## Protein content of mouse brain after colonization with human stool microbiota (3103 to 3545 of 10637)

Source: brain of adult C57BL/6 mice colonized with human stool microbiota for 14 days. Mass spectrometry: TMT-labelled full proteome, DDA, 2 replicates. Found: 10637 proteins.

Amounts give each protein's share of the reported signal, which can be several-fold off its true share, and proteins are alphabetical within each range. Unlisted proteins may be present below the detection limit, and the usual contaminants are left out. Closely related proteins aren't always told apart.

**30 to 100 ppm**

| gene | protein name |
| --- | --- |
| 2310061I04Rik | RIKEN cDNA 2310061I04 gene |
| Aadac | Arylacetamide deacetylase |
| Abca2 | ATP-binding cassette sub-family A member 2 |
| Abraxas2 | BRISC complex subunit Abraxas 2 |
| Abtb3 | Ankyrin repeat- and BTB/POZ domain-containing protein 3 |
| Acacb | Acetyl-CoA carboxylase 2 |
| Actc1 | Actin, alpha cardiac muscle 1 |
| Adissp | Adipose-secreted signaling protein |
| Adnp | Activity-dependent neuroprotector homeobox protein |
| Agtpbp1 | Cytosolic carboxypeptidase 1 |
| Ahsg | Alpha-2-HS-glycoprotein |
| Aimp2 | Aminoacyl tRNA synthase complex-interacting multifunctional protein 2 |
| Akap10 | A-kinase anchor protein 10, mitochondrial |
| Akap8 | A-kinase anchor protein 8 |
| Anapc5 | Anaphase-promoting complex subunit 5 |
| Anxa4 | Annexin A4 |
| Aox1 | Aldehyde oxidase 1 |
| Ap3s1 | AP-3 complex subunit sigma-1 |
| Aplp1 | Amyloid beta precursor like protein 1 |
| Aprt | Adenine phosphoribosyltransferase |
| Aqr | RNA helicase aquarius |
| Arhgef18 | Rho guanine nucleotide exchange factor 18 |
| Arhgef9 | Rho guanine nucleotide exchange factor 9 |
| Arid1a | AT-rich interactive domain-containing protein 1A |
| Arih1 | E3 ubiquitin-protein ligase ARIH1 |
| Arl2 | ADP-ribosylation factor-like protein 2 |
| Arpc1b | Actin-related protein 2/3 complex subunit 1B |
| Arvcf | Splicing regulator ARVCF |
| Ascc3 | Activating signal cointegrator 1 complex subunit 3 |
| Atat1 | Alpha-tubulin N-acetyltransferase 1 |
| Atg16l1 | Autophagy-related protein 16-1 |
| Atg9a | Autophagy-related protein 9A |
| Atp11c | Phospholipid-transporting ATPase 11C |
| Atp2c1 | Calcium-transporting ATPase type 2C member 1 |
| Atp6v1g1 | V-type proton ATPase subunit G 1 |
| Baiap3 | BAI1-associated protein 3 |
| Bcs1l | Mitochondrial chaperone BCS1 |
| Bltp2 | Bridge-like lipid transfer protein family member 2 |
| Bmpr2 | Bone morphogenetic protein receptor type-2 |
| Bpgm | Bisphosphoglycerate mutase |
| Bpnt2 | Golgi-resident adenosine 3',5'-bisphosphate 3'-phosphatase |
| Braf | Serine/threonine-protein kinase B-raf |
| Brd3 | Bromodomain-containing protein 3 |
| C5 | Complement C5 |
| Cab39l | Calcium-binding protein 39-like |
| Cacna1c | Voltage-dependent L-type calcium channel subunit alpha-1C |
| Cbl | E3 ubiquitin-protein ligase CBL |
| Cc2d1b | Coiled-coil and C2 domain-containing protein 1B |
| Ccdc12 | Coiled-coil domain-containing protein 12 |
| Ccdc124 | Coiled-coil domain-containing protein 124 |
| Ccdc43 | Coiled-coil domain-containing protein 43 |
| Ccdc90b | Coiled-coil domain-containing protein 90B, mitochondrial |
| Ccdc92 | Coiled-coil domain-containing protein 92 |
| Ccs | Copper chaperone for superoxide dismutase |
| Cd200 | OX-2 membrane glycoprotein |
| Cdc23 | Cell division cycle protein 23 homolog |
| Cdc37l1 | Hsp90 co-chaperone Cdc37-like 1 |
| Cdh10 | Cadherin-10 |
| Cdk14 | Cyclin-dependent kinase 14 |
| Cdk16 | Cyclin-dependent kinase 16 |
| Cdk17 | Cyclin-dependent kinase 17 |
| Cert1 | Ceramide transfer protein |
| Cfap36 | Cilia- and flagella-associated protein 36 |
| Champ1 | Chromosome alignment-maintaining phosphoprotein 1 |
| Chd2 | Chromodomain-helicase-DNA-binding protein 2 |
| Chd3 | DNA helicase |
| Chkb | Choline/ethanolamine kinase |
| Chm | Rab proteins geranylgeranyltransferase component A 1 |
| Chmp1b1 | Charged multivesicular body protein 1B1 |
| Chmp7 | Charged multivesicular body protein 7 |
| Chn1 | N-chimaerin |
| Cisd2 | CDGSH iron-sulfur domain-containing protein 2 |
| Cmtm4 | CKLF-like MARVEL transmembrane domain-containing protein 4 |
| Cmtm5 | CKLF-like MARVEL transmembrane domain-containing protein 5 |
| Cnot3 | CCR4-NOT transcription complex subunit 3 |
| Cnpy2 | Protein canopy homolog 2 |
| Cnpy3 | Protein canopy homolog 3 |
| Cog1 | Conserved oligomeric Golgi complex subunit 1 |
| Cog3 | Conserved oligomeric Golgi complex subunit 3 |
| Cog5 | Conserved oligomeric Golgi complex subunit 5 |
| Col14a1 | Collagen alpha-1(XIV) chain |
| Cops6 | COP9 signalosome complex subunit 6 |
| Coq8a | Atypical kinase COQ8A, mitochondrial |
| Coro6 | Coronin-6 |
| Cpeb4 | Cytoplasmic polyadenylation element-binding protein 4 |
| Cpm | Carboxypeptidase M |
| Cpt1c | Palmitoyl thioesterase CPT1C |
| Crkl | Crk-like protein |
| Cspg4 | Chondroitin sulfate proteoglycan 4 |
| Ctcf | Transcriptional repressor CTCF |
| Cwc15 | Spliceosome-associated protein CWC15 homolog |
| Cyld | Ubiquitin carboxyl-terminal hydrolase CYLD |
| Cyp2d22 | Cytochrome P450 |
| Cyp3a11 | Cytochrome P450 3A11 |
| Cyp4a10 | Cytochrome P450 4A10 |
| Cyp51a1 | Lanosterol 14-alpha demethylase |
| Daglb | Diacylglycerol lipase-beta |
| Dap | Death-associated protein 1 |
| Dcn | Decorin |
| Ddx3y | ATP-dependent RNA helicase DDX3Y |
| Ddx41 | Probable ATP-dependent RNA helicase DDX41 |
| Dennd4c | DENN domain-containing protein 4C |
| Dennd5a | DENN domain-containing protein 5A |
| Des | Desmin |
| Dhfr | Dihydrofolate reductase |
| Dnaja3 | DnaJ homolog subfamily A member 3, mitochondrial |
| Dock8 | Dedicator of cytokinesis protein 8 |
| Dpep1 | Dipeptidase 1 |
| Dpy19l1 | Protein C-mannosyl-transferase DPY19L1 |
| Dyrk1a | Dual specificity tyrosine-phosphorylation-regulated kinase 1A |
| Eefsec | Selenocysteine-specific elongation factor |
| Efr3a | Protein EFR3 homolog A |
| Ehd2 | EH domain-containing protein 2 |
| Eif2b4 | Translation initiation factor eIF2B subunit delta |
| Eif3k | Eukaryotic translation initiation factor 3 subunit K |
| Elac2 | Zinc phosphodiesterase ELAC protein 2 |
| Eloa | Elongin-A |
| Elp2 | Elongator complex protein 2 |
| Elp4 | Elongator complex protein 4 |
| Emc8 | ER membrane protein complex subunit 8 |
| Entpd2 | Ectonucleoside triphosphate diphosphohydrolase 2 |
| Epg5 | Ectopic P granules protein 5 homolog |
| Eps8l2 | Epidermal growth factor receptor kinase substrate 8-like protein 2 |
| Evi5 | Ecotropic viral integration site 5 protein |
| Ewsr1 | RNA-binding protein EWS |
| F2 | Prothrombin |
| F3 | Tissue factor |
| Faah | Fatty-acid amide hydrolase 1 |
| Fam162a | Protein FAM162A |
| Fam171a2 | Protein FAM171A2 |
| Fam177a1 | Protein FAM177A1 |
| Fbxl16 | F-box/LRR-repeat protein 16 |
| Fcho2 | F-BAR domain only protein 2 |
| Fgf12 | Fibroblast growth factor 12 |
| Fggy | FGGY carbohydrate kinase domain-containing protein |
| Fn3krp | Ketosamine-3-kinase |
| Folh1 | Glutamate carboxypeptidase 2 |
| Fubp3 | Far upstream element (FUSE)-binding protein 3 |
| Galm | Galactose mutarotase |
| Galns | N-acetylgalactosamine-6-sulfatase |
| Gatad2b | Transcriptional repressor p66-beta |
| Gemin5 | Gem-associated protein 5 |
| Gfer | FAD-linked sulfhydryl oxidase ALR |
| Gfm2 | Ribosome-releasing factor 2, mitochondrial |
| Ggct | Gamma-glutamylcyclotransferase |
| Ggt7 | Glutathione hydrolase 7 |
| Git2 | ARF GTPase-activating protein GIT2 |
| Gns | N-acetylglucosamine-6-sulfatase |
| Gpc4 | Glypican-4 |
| Gpcpd1 | Glycerophosphocholine phosphodiesterase GPCPD1 |
| Gtpbp4 | GTP-binding protein 4 |
| H1f10 | H1 histone family, member X |
| H2bc3 | Histone H2B type 1-B |
| Hapln4 | Hyaluronan and proteoglycan link protein 4 |
| Hbs1l | HBS1-like protein |
| Hdhd3 | Haloacid dehalogenase-like hydrolase domain-containing protein 3 |
| Hdhd5 | Haloacid dehalogenase-like hydrolase domain-containing 5 |
| Heatr1 | HEAT repeat-containing protein 1 |
| Helz2 | 3'-5' exoribonuclease HELZ2 |
| Hid1 | Protein HID1 |
| Hook2 | Protein Hook homolog 2 |
| Hpn | Serine protease hepsin |
| Hspa14 | Heat shock 70 kDa protein 14 |
| Htra2 | Serine protease HTRA2, mitochondrial |
| Ift140 | Intraflagellar transport protein 140 homolog |
| Ift81 | Intraflagellar transport protein 81 homolog |
| Igf1r | Insulin-like growth factor 1 receptor |
| Igsf21 | Immunoglobulin superfamily member 21 |
| Iigp1 | Interferon-inducible GTPase 1 |
| Ilkap | Integrin-linked kinase-associated serine/threonine phosphatase 2C |
| Itgb8 | Integrin beta-8 |
| Itih5 | Inter-alpha-trypsin inhibitor heavy chain H5 |
| Itpa | Inosine triphosphate pyrophosphatase |
| Jakmip1 | Janus kinase and microtubule-interacting protein 1 |
| Katnal1 | Katanin p60 ATPase-containing subunit A-like 1 |
| Kcnj9 | G protein-activated inward rectifier potassium channel 3 |
| Khdrbs3 | KH domain-containing, RNA-binding, signal transduction-associated protein 3 |
| Klkb1 | Plasma kallikrein |
| Kndc1 | Kinase non-catalytic C-lobe domain-containing protein 1 |
| Larp7 | La-related protein 7 |
| Ldah | Lipid droplet-associated hydrolase |
| Lig3 | DNA ligase 3 |
| Lims1 | LIM and senescent cell antigen-like-containing domain protein 1 |
| Lrp1b | Low-density lipoprotein receptor-related protein 1B |
| Lrrtm4 | Leucine-rich repeat transmembrane neuronal protein 4 |
| Lrsam1 | E3 ubiquitin-protein ligase LRSAM1 |
| Lypla1 | Acyl-protein thioesterase 1 |
| Lzts1 | Leucine zipper putative tumor suppressor 1 |
| Maco1 | Macoilin |
| Magoh | Protein mago nashi homolog |
| Maip1 | m-AAA protease-interacting protein 1, mitochondrial |
| Man1b1 | Endoplasmic reticulum mannosyl-oligosaccharide 1,2-alpha-mannosidase |
| Man2a1 | Alpha-mannosidase 2 |
| Man2b1 | Lysosomal alpha-mannosidase |
| Map3k4 | Mitogen-activated protein kinase kinase kinase 4 |
| Mavs | Mitochondrial antiviral-signaling protein |
| Mbnl2 | Muscleblind-like protein 2 |
| Mcam | Cell surface glycoprotein MUC18 |
| Mcts1 | Malignant T-cell-amplified sequence 1 |
| Mcur1 | Mitochondrial calcium uniporter regulator 1 |
| Mertk | Tyrosine-protein kinase Mer |
| Mesd | LRP chaperone MESD |
| Mettl7a1 | Methyltransferase-like 7A1 |
| Mical1 | [F-actin]-monooxygenase MICAL1 |
| Micu3 | Calcium uptake protein 3, mitochondrial |
| Mien1 | Migration and invasion enhancer 1 |
| Mix23 | Protein MIX23 |
| Mms19 | MMS19 nucleotide excision repair protein homolog |
| Mrpl1 | Large ribosomal subunit protein uL1m |
| Mrpl20 | Large ribosomal subunit protein bL20m |
| Mrpl24 | Large ribosomal subunit protein uL24m |
| Mrpl28 | Large ribosomal subunit protein bL28m |
| Mrps15 | Small ribosomal subunit protein uS15m |
| Mrps5 | Small ribosomal subunit protein uS5m |
| Mrps7 | Small ribosomal subunit protein uS7m |
| Mrps9 | Small ribosomal subunit protein uS9m |
| Mrrf | Ribosome-recycling factor, mitochondrial |
| Mtarc1 | Mitochondrial amidoxime-reducing component 1 |
| Mtcl1 | Microtubule cross-linking factor 1 |
| Mtfr1l | Mitochondrial fission regulator 1-like |
| Mtmr12 | Myotubularin-related protein 12 |
| Mtmr9 | Myotubularin-related protein 9 |
| Mtnd4 | NADH-ubiquinone oxidoreductase chain 4 |
| Mtr | Methionine synthase |
| Mtss1 | Protein MTSS 1 |
| Mtus1 | Microtubule-associated tumor suppressor 1 homolog |
| Mtx2 | Metaxin-2 |
| Mtx3 | Metaxin |
| Mvk | Mevalonate kinase |
| Mydgf | Myeloid-derived growth factor |
| Myo10 | Unconventional myosin-X |
| Naca | Nascent polypeptide-associated complex subunit alpha, muscle-specific form |
| Nagk | N-acetyl-D-glucosamine kinase |
| Naprt | Nicotinate phosphoribosyltransferase |
| Nat10 | RNA cytidine acetyltransferase |
| Nat8 | N-acetyltransferase 8 |
| Ncald | Neurocalcin-delta |
| Ncoa7 | Nuclear receptor coactivator 7 |
| Ndufaf4 | NADH dehydrogenase [ubiquinone] 1 alpha subcomplex assembly factor 4 |
| Ndufaf7 | Protein arginine methyltransferase NDUFAF7, mitochondrial |
| Nek7 | Serine/threonine-protein kinase Nek7 |
| Nes | Nestin |
| Nexn | Nexilin |
| Nfia | Nuclear factor 1 A-type |
| Niban2 | Protein Niban 2 |
| Nova2 | RNA-binding protein Nova-2 |
| Nrbp2 | Nuclear receptor-binding protein 2 |
| Nsg1 | Neuronal vesicle trafficking-associated protein 1 |
| Nt5c3a | Cytosolic 5'-nucleotidase 3A |
| Ntrk2 | BDNF/NT-3 growth factors receptor |
| Nucb2 | Nucleobindin-2 |
| Ophn1 | Oligophrenin-1 |
| Os9 | Protein OS-9 |
| Osbpl9 | Oxysterol-binding protein-related protein 9 |
| Otud7b | OTU domain-containing protein 7B |
| Oxa1l | Mitochondrial inner membrane protein OXA1L |
| Oxnad1 | Oxidoreductase NAD-binding domain-containing protein 1 |
| Pacs2 | Phosphofurin acidic cluster sorting protein 2 |
| Pam16 | Mitochondrial import inner membrane translocase subunit TIM16 |
| Pank1 | Pantothenate kinase 1 |
| Papss1 | Bifunctional 3'-phosphoadenosine 5'-phosphosulfate synthase 1 |
| Pcdh10 | Protocadherin 10 |
| Pde4a | 3',5'-cyclic-AMP phosphodiesterase 4A |
| Pde4d | 3',5'-cyclic-AMP phosphodiesterase 4D |
| Pdk1 | [Pyruvate dehydrogenase (acetyl-transferring)] kinase isozyme 1, mitochondrial |
| Pef1 | Peflin |
| Pex19 | Peroxisomal biogenesis factor 19 |
| Pfkfb2 | 6-phosphofructo-2-kinase/fructose-2,6-bisphosphatase 2 |
| Phactr4 | Phosphatase and actin regulator 4 |
| Phf3 | PHD finger protein 3 |
| Phldb2 | Pleckstrin homology-like domain family B member 2 |
| Pi4k2a | Phosphatidylinositol 4-kinase type 2-alpha |
| Pigs | GPI-anchor transamidase component PIGS |
| Pigt | GPI-anchor transamidase component PIGT |
| Plekha7 | Pleckstrin homology domain-containing family A member 7 |
| Plekhd1 | Pleckstrin homology domain-containing family D member 1 |
| Plin1 | Perilipin-1 |
| Plin4 | Perilipin-4 |
| Plxna2 | Plexin-A2 |
| Poglut1 | Protein O-glucosyltransferase 1 |
| Ppat | Amidophosphoribosyltransferase |
| Ppcs | Phosphopantothenate--cysteine ligase |
| Ppfia1 | Ppfia1 protein |
| Ppig | Peptidyl-prolyl cis-trans isomerase G |
| Ppox | Protoporphyrinogen oxidase |
| Ppp1cb | Serine/threonine-protein phosphatase PP1-beta catalytic subunit |
| Ppp1r10 | Serine/threonine-protein phosphatase 1 regulatory subunit 10 |
| Ppp2r5c | Serine/threonine-protein phosphatase 2A 56 kDa regulatory subunit gamma isoform |
| Ppp4r4 | Serine/threonine-protein phosphatase 4 regulatory subunit 4 |
| Prex2 | Phosphatidylinositol 3,4,5-trisphosphate-dependent Rac exchanger 2 protein |
| Prkacb | cAMP-dependent protein kinase catalytic subunit beta |
| Prkag1 | 5'-AMP-activated protein kinase subunit gamma-1 |
| Prkra | Interferon-inducible double-stranded RNA-dependent protein kinase activator A |
| Prpf3 | U4/U6 small nuclear ribonucleoprotein Prp3 |
| Prpf4 | U4/U6 small nuclear ribonucleoprotein Prp4 |
| Prrc2b | Protein PRRC2B |
| Psmb4 | Proteasome subunit beta type-4 |
| Psmf1 | Proteasome inhibitor PI31 subunit |
| Pten | Phosphatidylinositol 3,4,5-trisphosphate 3-phosphatase and dual-specificity protein phosphatase PTEN |
| Ptges3 | Prostaglandin E synthase 3 |
| Ptprf | Receptor-type tyrosine-protein phosphatase F |
| Pum1 | Pumilio homolog 1 |
| Q3UE31 | Uncharacterized protein KIAA0930 homolog |
| R3hdm2 | R3H domain-containing protein 2 |
| Rab11b | Ras-related protein Rab-11B |
| Rab21 | Ras-related protein Rab-21 |
| Rab22a | Ras-related protein Rab-22A |
| Rab23 | Ras-related protein Rab-23 |
| Rab31 | Ras-related protein Rab-31 |
| Rab33b | Ras-related protein Rab-33B |
| Rab4a | Ras-related protein Rab-4A |
| Rab4b | Ras-related protein Rab-4B |
| Rab8b | Ras-related protein Rab-8B |
| Rabgap1l | Rab GTPase-activating protein 1-like |
| Rabgef1 | Rab5 GDP/GTP exchange factor |
| Rabggtb | Geranylgeranyl transferase type-2 subunit beta |
| Rad50 | DNA repair protein RAD50 |
| Ranbp6 | Ran-binding protein 6 |
| Rap1b | Ras-related protein Rap-1b |
| Rbm17 | Splicing factor 45 |
| Rbsn | Rabenosyn-5 |
| Reep1 | Receptor expression-enhancing protein 1 |
| Reps2 | RalBP1-associated Eps domain-containing protein 2 |
| Rgs6 | Regulator of G-protein signaling 6 |
| Rmc1 | Regulator of MON1-CCZ1 complex |
| Rmdn1 | Regulator of microtubule dynamics protein 1 |
| Rnf123 | E3 ubiquitin-protein ligase RNF123 |
| Rp2 | Protein XRP2 |
| Rpap3 | RNA polymerase II-associated protein 3 |
| Rps12 | Small ribosomal subunit protein eS12 |
| Rps6ka2 | Ribosomal protein S6 kinase alpha-2 |
| Rras2 | Ras-related protein R-Ras2 |
| Rsf1 | Remodeling and spacing factor 1 |
| Rsl1d1 | Ribosomal L1 domain-containing protein 1 |
| Rtf1 | RNA polymerase-associated protein RTF1 homolog |
| Rtn4ip1 | NAD(P)H oxidoreductase RTN4IP1, mitochondrial |
| Rufy1 | RUN and FYVE domain-containing protein 1 |
| S100a1 | Protein S100-A1 |
| Sar1b | Small COPII coat GTPase SAR1B |
| Sash1 | SAM and SH3 domain-containing protein 1 |
| Scin | Scinderin |
| Scrn2 | Secernin-2 |
| Sdk2 | Protein sidekick-2 |
| Sdsl | Serine dehydratase-like |
| Sec23b | Protein transport protein Sec23B |
| Sec24a | Protein transport protein Sec24A |
| Sec24b | Sec24-related gene family, member B (S. cerevisiae) |
| Sec24d | Sec24-related gene family, member D (S. cerevisiae) |
| Seh1l | Nucleoporin SEH1 |
| Sel1l | Protein sel-1 homolog 1 |
| Selenoo | Protein adenylyltransferase SelO, mitochondrial |
| Serpinb1b | Leukocyte elastase inhibitor B |
| Sestd1 | SEC14 domain and spectrin repeat-containing protein 1 |
| Sh3bgrl | Adapter Sh3bgrl |
| Shisa7 | Protein shisa-7 |
| Sin3a | Paired amphipathic helix protein Sin3a |
| Sirt5 | NAD-dependent protein deacylase sirtuin-5, mitochondrial |
| Slc22a23 | Solute carrier family 22 member 23 |
| Slc23a2 | Solute carrier family 23 member 2 |
| Slc25a15 | Mitochondrial ornithine transporter 1 |
| Slc25a46 | Mitochondrial outer membrane protein SLC25A46 |
| Slc27a1 | Long-chain fatty acid transport protein 1 |
| Slc39a12 | Zinc transporter ZIP12 |
| Slc4a1ap | Solute carrier family 4 (anion exchanger), member 1, adaptor protein |
| Slc4a3 | Anion exchange protein 3 |
| Slc4a7 | Sodium bicarbonate cotransporter 3 |
| Slc7a11 | Cystine/glutamate transporter |
| Slc7a14 | Solute carrier family 7 member 14 |
| Slc7a5 | Large neutral amino acids transporter small subunit 1 |
| Smarca4 | SWI/SNF-related matrix-associated actin-dependent regulator of chromatin subfamily A member 4 |
| Smcr8 | Guanine nucleotide exchange protein SMCR8 |
| Smpd3 | Sphingomyelin phosphodiesterase 3 |
| Snrpa | U1 small nuclear ribonucleoprotein A |
| Snx15 | Sorting nexin-15 |
| Snx30 | Sorting nexin-30 |
| Spcs2 | Signal peptidase complex subunit 2 |
| Specc1l | Cytospin-A |
| Spock2 | Testican-2 |
| Srgap1 | SLIT-ROBO Rho GTPase-activating protein 1 |
| Srm | Spermidine synthase |
| Srsf10 | Serine/arginine-rich splicing factor 10 |
| Stard10 | START domain-containing protein 10 |
| Stau1 | Double-stranded RNA-binding protein Staufen homolog 1 |
| Stau2 | Double-stranded RNA-binding protein Staufen homolog 2 |
| Stbd1 | Starch-binding domain-containing protein 1 |
| Stk25 | Serine/threonine-protein kinase 25 |
| Stoml2 | Stomatin-like protein 2, mitochondrial |
| Stx4 | Syntaxin-4 |
| Sugct | Succinyl-CoA:glutarate CoA-transferase |
| Svil | Supervillin |
| Svip | Small VCP/p97-interacting protein |
| Swap70 | Switch-associated protein 70 |
| Synj2bp | Synaptojanin-2-binding protein |
| Syt5 | Synaptotagmin-5 |
| Tamm41 | Phosphatidate cytidylyltransferase, mitochondrial |
| Taok3 | Serine/threonine-protein kinase TAO3 |
| Tbc1d10a | TBC1 domain family member 10A |
| Tbc1d17 | TBC1 domain family member 17 |
| Tbc1d4 | TBC1 domain family member 4 |
| Tbcel | Tubulin-specific chaperone cofactor E-like protein |
| Tbk1 | Serine/threonine-protein kinase TBK1 |
| Tbl1xr1 | F-box-like/WD repeat-containing protein TBL1XR1 |
| Tfip11 | Tuftelin-interacting protein 11 |
| Tgfbrap1 | Transforming growth factor-beta receptor-associated protein 1 |
| Tial1 | Nucleolysin TIAR |
| Tiam1 | Rho guanine nucleotide exchange factor TIAM1 |
| Tmcc1 | Transmembrane and coiled-coil domains protein 1 |
| Tmcc2 | Transmembrane and coiled-coil domains protein 2 |
| Tmed2 | Transmembrane emp24 domain-containing protein 2 |
| Tmed7 | Transmembrane p24-trafficking protein 7 |
| Tmem132b | Transmembrane protein 132B |
| Tmem214 | Transmembrane protein 214 |
| Tmem63b | Mechanosensitive cation channel TMEM63B |
| Tns2 | Tensin-2 |
| Tomm40l | Mitochondrial import receptor subunit TOM40B |
| Trappc14 | Trafficking protein particle complex subunit 14 |
| Trappc4 | Trafficking protein particle complex subunit 4 |
| Trim46 | Tripartite motif-containing protein 46 |
| Trpv2 | Transient receptor potential cation channel subfamily V member 2 |
| Trrap | Transformation/transcription domain-associated protein |
| Tspan7 | Tetraspanin-7 |
| Ttc38 | Tetratricopeptide repeat protein 38 |
| Tubb5 | Tubulin beta-5 chain |
| Tubg1 | Tubulin gamma-1 chain |
| U2af1 | Splicing factor U2AF 35 kDa subunit |
| Uba7 | Ubiquitin-like modifier-activating enzyme 7 |
| Ube2k | Ubiquitin-conjugating enzyme E2 K |
| Ube2q1 | Ubiquitin-conjugating enzyme E2 Q1 |
| Ubqln1 | Ubiquilin-1 |
| Ubr2 | E3 ubiquitin-protein ligase UBR2 |
| Ubxn2b | UBX domain-containing protein 2B |
| Ubxn7 | UBX domain-containing protein 7 |
| Ugt1a6 | UDP-glucuronosyltransferase 1A6 |
| Ugt3a1 | UDP-glucuronosyltransferase 3A1 |
| Unc13c | Protein unc-13 homolog C |
| Vps41 | Vacuolar protein sorting-associated protein 41 homolog |
| Wdr33 | pre-mRNA 3' end processing protein WDR33 |
| Wdr81 | WD repeat-containing protein 81 |
| Ythdc2 | 3'-5' RNA helicase YTHDC2 |
| Zc3h18 | Zinc finger CCCH domain-containing protein 18 |
| Zc3h4 | Zinc finger CCCH domain-containing protein 4 |
| Zdhhc5 | Palmitoyltransferase ZDHHC5 |
| Znf207 | BUB3-interacting and GLEBS motif-containing protein ZNF207 |